## PNPO (Pyridoxal 5-phosphate synthase), Canis lupus

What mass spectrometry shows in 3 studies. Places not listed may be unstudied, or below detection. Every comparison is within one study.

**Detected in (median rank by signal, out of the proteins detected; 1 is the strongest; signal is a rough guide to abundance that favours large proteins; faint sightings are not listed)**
- mammary tumor | #1400 of 2000 (1 study)
- endothelial colony-forming cells | #4500 of 7200 (1 study)

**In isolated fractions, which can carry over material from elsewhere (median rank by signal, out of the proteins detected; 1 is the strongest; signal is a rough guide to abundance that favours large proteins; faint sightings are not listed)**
- distal colon, mucus | #1000 of 3600 (1 study)